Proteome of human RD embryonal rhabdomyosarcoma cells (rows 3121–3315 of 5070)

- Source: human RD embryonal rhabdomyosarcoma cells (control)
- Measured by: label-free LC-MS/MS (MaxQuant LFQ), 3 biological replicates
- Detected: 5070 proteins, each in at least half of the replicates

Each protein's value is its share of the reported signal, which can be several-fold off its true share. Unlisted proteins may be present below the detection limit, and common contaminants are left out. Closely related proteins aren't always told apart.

3121. RAB27B Ras-related protein Rab-27B [O00194]: 17 ppm
3122. FAF1 FAS-associated factor 1 [Q9UNN5]: 17 ppm
3123. BNIP1 Vesicle transport protein SEC20 [Q12981]: 17 ppm
3124. ACBD5 Acyl-CoA-binding domain-containing protein 5 [Q5T8D3]: 17 ppm
3125. PRIM2 DNA primase large subunit [P49643]: 17 ppm
3126. YKT6 Synaptobrevin homolog YKT6 [O15498]: 17 ppm
3127. CDKN2AIPNL CDKN2AIP N-terminal-like protein [Q96HQ2]: 17 ppm
3128. JAKMIP1/JAKMIP3 Janus kinase and microtubule-interacting protein 1 [Q96N16]: 17 ppm
3129. BRD3 Bromodomain-containing protein 3 [Q15059]: 17 ppm
3130. AIDA Axin interactor, dorsalization-associated protein [Q96BJ3]: 17 ppm
3131. SLC4A7 Sodium bicarbonate cotransporter 3 [Q9Y6M7]: 17 ppm
3132. SERPINB1 Leukocyte elastase inhibitor [P30740]: 17 ppm
3133. DR1 Protein Dr1 [Q01658]: 17 ppm
3134. SFSWAP Splicing factor, suppressor of white-apricot homolog [Q12872]: 17 ppm
3135. NUDT16L1 Tudor-interacting repair regulator protein [Q9BRJ7]: 17 ppm
3136. FCF1 rRNA-processing protein FCF1 homolog [Q9Y324]: 17 ppm
3137. ALDH1L1 Cytosolic 10-formyltetrahydrofolate dehydrogenase [O75891]: 16 ppm
3138. TAP2 Antigen peptide transporter 2 [Q03519]: 16 ppm
3139. CIP2A Protein CIP2A [Q8TCG1]: 16 ppm
3140. ATG9A Autophagy-related protein 9A [Q7Z3C6]: 16 ppm
3141. BAIAP2 BAR/IMD domain-containing adapter protein 2 [Q9UQB8]: 16 ppm
3142. NAT14 Probable N-acetyltransferase 14 [Q8WUY8]: 16 ppm
3143. CUL4A Cullin-4A [Q13619]: 16 ppm
3144. YBX3 Y-box-binding protein 3 [P16989]: 16 ppm
3145. PTPRA Receptor-type tyrosine-protein phosphatase alpha [P18433]: 16 ppm
3146. ADAM17 Disintegrin and metalloproteinase domain-containing protein 17 [P78536]: 16 ppm
3147. GLE1 mRNA export factor GLE1 [Q53GS7]: 16 ppm
3148. PTK2 Focal adhesion kinase 1 [Q05397]: 16 ppm
3149. ZNG1A/ZNG1B/ZNG1E Zinc-regulated GTPase metalloprotein activator 1A [Q9BRT8]: 16 ppm
3150. TMEM30A Cell cycle control protein 50A [Q9NV96]: 16 ppm
3151. FADS1 Acyl-CoA (8-3)-desaturase [O60427]: 16 ppm
3152. MAGEA9 Melanoma-associated antigen 9 [P43362]: 16 ppm
3153. PPP2CA Serine/threonine-protein phosphatase 2A catalytic subunit alpha isoform [P67775]: 16 ppm
3154. SLC4A1AP Kanadaptin [Q9BWU0]: 16 ppm
3155. CHRAC1 Chromatin accessibility complex protein 1 [Q9NRG0]: 16 ppm
3156. CCDC127 Coiled-coil domain-containing protein 127 [Q96BQ5]: 16 ppm
3157. ARHGEF1 Rho guanine nucleotide exchange factor 1 [Q92888]: 16 ppm
3158. KDSR 3-ketodihydrosphingosine reductase [Q06136]: 16 ppm
3159. GCAT 2-amino-3-ketobutyrate coenzyme A ligase, mitochondrial [O75600]: 16 ppm
3160. KYAT3 Kynurenine--oxoglutarate transaminase 3 [Q6YP21]: 16 ppm
3161. NEURL4 Neuralized-like protein 4 [Q96JN8]: 16 ppm, found in 2 of 3
3162. ANTXR2 Anthrax toxin receptor 2 [P58335]: 16 ppm
3163. INTS14 Integrator complex subunit 14 [Q96SY0]: 16 ppm
3164. INTS10 Integrator complex subunit 10 [Q9NVR2]: 16 ppm
3165. PPT2 Lysosomal thioesterase PPT2 [Q9UMR5]: 16 ppm
3166. HIF1AN Hypoxia-inducible factor 1-alpha inhibitor [Q9NWT6]: 16 ppm
3167. ATP6AP1 V-type proton ATPase subunit S1 [Q15904]: 16 ppm
3168. TMEM65 Transmembrane protein 65 [Q6PI78]: 16 ppm
3169. NCDN Neurochondrin [Q9UBB6]: 16 ppm
3170. BABAM2 BRISC and BRCA1-A complex member 2 [Q9NXR7]: 16 ppm
3171. ENO3 Beta-enolase [P13929]: 16 ppm
3172. LSM14A Protein LSM14 homolog A [Q8ND56]: 16 ppm
3173. MRPS14 Small ribosomal subunit protein uS14m [O60783]: 16 ppm
3174. NGFR Tumor necrosis factor receptor superfamily member 16 [P08138]: 16 ppm
3175. SH3GLB2 Endophilin-B2 [Q9NR46]: 16 ppm
3176. UTP3 Something about silencing protein 10 [Q9NQZ2]: 16 ppm
3177. NEK9 Serine/threonine-protein kinase Nek9 [Q8TD19]: 16 ppm
3178. LZTS1 Leucine zipper putative tumor suppressor 1 [Q9Y250]: 16 ppm
3179. NMD3 60S ribosomal export protein NMD3 [Q96D46]: 16 ppm
3180. TUT7 Terminal uridylyltransferase 7 [Q5VYS8]: 16 ppm
3181. ARMC6 Armadillo repeat-containing protein 6 [Q6NXE6]: 16 ppm
3182. ARFGAP2 ADP-ribosylation factor GTPase-activating protein 2 [Q8N6H7]: 16 ppm
3183. AARSD1 Alanyl-tRNA editing protein Aarsd1 [Q9BTE6]: 16 ppm
3184. PLCB4 1-phosphatidylinositol 4,5-bisphosphate phosphodiesterase beta-4 [Q15147]: 16 ppm
3185. BLVRA Biliverdin reductase A [P53004]: 16 ppm
3186. NXT1/NXT2 NTF2-related export protein 1 [Q9UKK6]: 16 ppm
3187. PPP3R1 Calcineurin subunit B type 1 [P63098]: 16 ppm
3188. OGFR Opioid growth factor receptor [Q9NZT2]: 16 ppm
3189. MEMO1 Protein MEMO1 [Q9Y316]: 16 ppm
3190. MRPL57 Large ribosomal subunit protein mL63 [Q9BQC6]: 16 ppm
3191. NDUFA12 NADH dehydrogenase [ubiquinone] 1 alpha subcomplex subunit 12 [Q9UI09]: 16 ppm
3192. MCRIP1 Mapk-regulated corepressor-interacting protein 1 [C9JLW8]: 16 ppm
3193. PHF3 PHD finger protein 3 [Q92576]: 16 ppm
3194. PTPN23 Tyrosine-protein phosphatase non-receptor type 23 [Q9H3S7]: 16 ppm
3195. ACAD8 Isobutyryl-CoA dehydrogenase, mitochondrial [Q9UKU7]: 16 ppm
3196. ZNF281 Zinc finger protein 281 [Q9Y2X9]: 16 ppm
3197. SVIL Supervillin [O95425]: 16 ppm
3198. NDUFAF1 Complex I intermediate-associated protein 30, mitochondrial [Q9Y375]: 16 ppm
3199. IL17RD Interleukin-17 receptor D [Q8NFM7]: 16 ppm
3200. SERINC1 Serine incorporator 1 [Q9NRX5]: 16 ppm
3201. IMPA1 Inositol monophosphatase 1 [P29218]: 16 ppm
3202. ANK2 Ankyrin-2 [Q01484]: 16 ppm
3203. CYBRD1 Plasma membrane ascorbate-dependent reductase CYBRD1 [Q53TN4]: 16 ppm
3204. RAB12 Ras-related protein Rab-12 [Q6IQ22]: 16 ppm
3205. ACBD3 Golgi resident protein GCP60 [Q9H3P7]: 16 ppm
3206. TXNL4A Thioredoxin-like protein 4A [P83876]: 16 ppm
3207. TXNRD2 Thioredoxin reductase 2, mitochondrial [Q9NNW7]: 15 ppm
3208. ANKFY1 Rabankyrin-5 [Q9P2R3]: 15 ppm
3209. SUOX Sulfite oxidase, mitochondrial [P51687]: 15 ppm
3210. BMI1 Polycomb complex protein BMI-1 [P35226]: 15 ppm
3211. UBE2T Ubiquitin-conjugating enzyme E2 T [Q9NPD8]: 15 ppm
3212. RFT1 Man(5)GlcNAc(2)-PP-dolichol translocation protein RFT1 [Q96AA3]: 15 ppm
3213. RP2 Protein XRP2 [O75695]: 15 ppm
3214. CNPY4 Protein canopy homolog 4 [Q8N129]: 15 ppm
3215. PRMT3 Protein arginine N-methyltransferase 3 [O60678]: 15 ppm
3216. MGAT1 Alpha-1,3-mannosyl-glycoprotein 2-beta-N-acetylglucosaminyltransferase [P26572]: 15 ppm
3217. WFS1 Wolframin [O76024]: 15 ppm
3218. PYROXD2 Pyridine nucleotide-disulfide oxidoreductase domain-containing protein 2 [Q8N2H3]: 15 ppm
3219. ZNF30 Zinc finger protein 30 [P17039]: 15 ppm, found in 2 of 3
3220. FAM98A Protein FAM98A [Q8NCA5]: 15 ppm
3221. RSU1 Ras suppressor protein 1 [Q15404]: 15 ppm
3222. NDUFV3 NADH dehydrogenase [ubiquinone] flavoprotein 3, mitochondrial [P56181]: 15 ppm
3223. LSM1 U6 snRNA-associated Sm-like protein LSm1 [O15116]: 15 ppm
3224. SRPK2 SRSF protein kinase 2 [P78362]: 15 ppm
3225. GLA Alpha-galactosidase A [P06280]: 15 ppm
3226. DERA Deoxyribose-phosphate aldolase [Q9Y315]: 15 ppm
3227. RGPD3 RanBP2-like and GRIP domain-containing protein 3 [A6NKT7]: 15 ppm
3228. RAD23A UV excision repair protein RAD23 homolog A [P54725]: 15 ppm
3229. TRIP6 Thyroid receptor-interacting protein 6 [Q15654]: 15 ppm
3230. PAAF1 Proteasomal ATPase-associated factor 1 [Q9BRP4]: 15 ppm
3231. MYL6B Myosin light chain 6B [P14649]: 15 ppm
3232. KIF2C Kinesin-like protein KIF2C [Q99661]: 15 ppm
3233. DIAPH2 Protein diaphanous homolog 2 [O60879]: 15 ppm
3234. TRAPPC8 Trafficking protein particle complex subunit 8 [Q9Y2L5]: 15 ppm, found in 2 of 3
3235. MLLT1 Protein ENL [Q03111]: 15 ppm
3236. PLCB3 1-phosphatidylinositol 4,5-bisphosphate phosphodiesterase beta-3 [Q01970]: 15 ppm
3237. RAP1A Ras-related protein Rap-1A [P62834]: 15 ppm
3238. ERBIN Erbin [Q96RT1]: 15 ppm
3239. CCDC6 Coiled-coil domain-containing protein 6 [Q16204]: 15 ppm
3240. IBA57 Iron-sulfur cluster assembly factor IBA57, mitochondrial [Q5T440]: 15 ppm
3241. STING1 Stimulator of interferon genes protein [Q86WV6]: 15 ppm
3242. CENPA Histone H3-like centromeric protein A [P49450]: 15 ppm
3243. UBE3A Ubiquitin-protein ligase E3A [Q05086]: 15 ppm
3244. JPT2 Jupiter microtubule associated homolog 2 [Q9H910]: 15 ppm
3245. PDXDC1 Pyridoxal-dependent decarboxylase domain-containing protein 1 [Q6P996]: 15 ppm
3246. ARL2 ADP-ribosylation factor-like protein 2 [P36404]: 15 ppm
3247. C11orf54 Ester hydrolase C11orf54 [Q9H0W9]: 15 ppm
3248. FOXK2 Forkhead box protein K2 [Q01167]: 15 ppm
3249. MPHOSPH6 M-phase phosphoprotein 6 [Q99547]: 15 ppm
3250. RABL3 Rab-like protein 3 [Q5HYI8]: 15 ppm
3251. CHST14 Carbohydrate sulfotransferase 14 [Q8NCH0]: 15 ppm
3252. EIF4E2 Eukaryotic translation initiation factor 4E type 2 [O60573]: 15 ppm
3253. UFSP2 Ufm1-specific protease 2 [Q9NUQ7]: 15 ppm
3254. CHCHD5 Coiled-coil-helix-coiled-coil-helix domain-containing protein 5 [Q9BSY4]: 15 ppm
3255. MAN1A2 Mannosyl-oligosaccharide 1,2-alpha-mannosidase IB [O60476]: 15 ppm
3256. OSBP Oxysterol-binding protein 1 [P22059]: 15 ppm
3257. EXOC4 Exocyst complex component 4 [Q96A65]: 15 ppm
3258. ORMDL2 ORM1-like protein 2 [Q53FV1]: 15 ppm
3259. RNMT mRNA cap guanine-N(7) methyltransferase [O43148]: 15 ppm
3260. CCDC59 Thyroid transcription factor 1-associated protein 26 [Q9P031]: 15 ppm
3261. SPC24 Kinetochore protein Spc24 [Q8NBT2]: 15 ppm
3262. UBQLN2 Ubiquilin-2 [Q9UHD9]: 15 ppm
3263. NDUFB5 NADH dehydrogenase [ubiquinone] 1 beta subcomplex subunit 5, mitochondrial [O43674]: 15 ppm
3264. MFSD10 Major facilitator superfamily domain-containing protein 10 [Q14728]: 15 ppm
3265. DOLK Dolichol kinase [Q9UPQ8]: 15 ppm
3266. MCCC1 Methylcrotonoyl-CoA carboxylase subunit alpha, mitochondrial [Q96RQ3]: 15 ppm
3267. ASCC3 Activating signal cointegrator 1 complex subunit 3 [Q8N3C0]: 15 ppm
3268. UGT8 2-hydroxyacylsphingosine 1-beta-galactosyltransferase [Q16880]: 15 ppm, found in 2 of 3
3269. SENP1 Sentrin-specific protease 1 [Q9P0U3]: 15 ppm
3270. NSD3 Histone-lysine N-methyltransferase NSD3 [Q9BZ95]: 15 ppm
3271. UBE2S Ubiquitin-conjugating enzyme E2 S [Q16763]: 14 ppm
3272. ECM1 Extracellular matrix protein 1 [Q16610]: 14 ppm
3273. PPP1R18 Phostensin [Q6NYC8]: 14 ppm
3274. MED17 Mediator of RNA polymerase II transcription subunit 17 [Q9NVC6]: 14 ppm
3275. PTP4A2 Protein tyrosine phosphatase type IVA 2 [Q12974]: 14 ppm
3276. RPL36AL Ribosomal protein eL42-like [Q969Q0]: 14 ppm
3277. YIPF5 Protein YIPF5 [Q969M3]: 14 ppm
3278. SYVN1 E3 ubiquitin-protein ligase synoviolin [Q86TM6]: 14 ppm
3279. ISOC1 Isochorismatase domain-containing protein 1 [Q96CN7]: 14 ppm
3280. FITM1 Fat storage-inducing transmembrane protein 1 [A5D6W6]: 14 ppm, found in 2 of 3
3281. GSK3B Glycogen synthase kinase-3 beta [P49841]: 14 ppm
3282. SLC35F6 Solute carrier family 35 member F6 [Q8N357]: 14 ppm
3283. PAPOLA Poly(A) polymerase alpha [P51003]: 14 ppm
3284. ELMOD2 ELMO domain-containing protein 2 [Q8IZ81]: 14 ppm
3285. NCAPG2 Condensin-2 complex subunit G2 [Q86XI2]: 14 ppm
3286. TMEM201 Transmembrane protein 201 [Q5SNT2]: 14 ppm
3287. ZFP91 E3 ubiquitin-protein ligase ZFP91 [Q96JP5]: 14 ppm
3288. ENG Endoglin [P17813]: 14 ppm
3289. GGCT Gamma-glutamylcyclotransferase [O75223]: 14 ppm
3290. MADD MAP kinase-activating death domain protein [Q8WXG6]: 14 ppm
3291. PARP9 Protein mono-ADP-ribosyltransferase PARP9 [Q8IXQ6]: 14 ppm
3292. CDC27 Cell division cycle protein 27 homolog [P30260]: 14 ppm
3293. DNAJB4 DnaJ homolog subfamily B member 4 [Q9UDY4]: 14 ppm
3294. UBLCP1 Ubiquitin-like domain-containing CTD phosphatase 1 [Q8WVY7]: 14 ppm
3295. NHP2 H/ACA ribonucleoprotein complex subunit 2 [Q9NX24]: 14 ppm
3296. MICU2 Calcium uptake protein 2, mitochondrial [Q8IYU8]: 14 ppm
3297. SPTLC2 Serine palmitoyltransferase 2 [O15270]: 14 ppm
3298. TEFM Transcription elongation factor, mitochondrial [Q96QE5]: 14 ppm
3299. FAHD2A/FAHD2B Oxaloacetate tautomerase FAHD2A, mitochondrial [Q96GK7]: 14 ppm
3300. NENF Neudesin [Q9UMX5]: 14 ppm
3301. STRN4 Striatin-4 [Q9NRL3]: 14 ppm
3302. ALG6 Dolichyl pyrophosphate Man9GlcNAc2 alpha-1,3-glucosyltransferase [Q9Y672]: 14 ppm
3303. ACTR1B Beta-centractin [P42025]: 14 ppm
3304. NDUFAF7 Protein arginine methyltransferase NDUFAF7, mitochondrial [Q7L592]: 14 ppm
3305. RAB22A Ras-related protein Rab-22A [Q9UL26]: 14 ppm
3306. MORF4L1 Mortality factor 4-like protein 1 [Q9UBU8]: 14 ppm
3307. ARMT1 Damage-control phosphatase ARMT1 [Q9H993]: 14 ppm
3308. LYRM2 LYR motif-containing protein 2 [Q9NU23]: 14 ppm
3309. GLT8D1 Glycosyltransferase 8 domain-containing protein 1 [Q68CQ7]: 14 ppm
3310. CLCC1 Chloride channel CLIC-like protein 1 [Q96S66]: 14 ppm
3311. POM121C/POM121 Nuclear envelope pore membrane protein POM 121C [A8CG34]: 14 ppm
3312. ABHD16A Phosphatidylserine lipase ABHD16A [O95870]: 14 ppm
3313. TMEM263 Transmembrane protein 263 [Q8WUH6]: 14 ppm
3314. CNOT2 CCR4-NOT transcription complex subunit 2 [Q9NZN8]: 14 ppm
3315. CCND3 G1/S-specific cyclin-D3 [P30281]: 14 ppm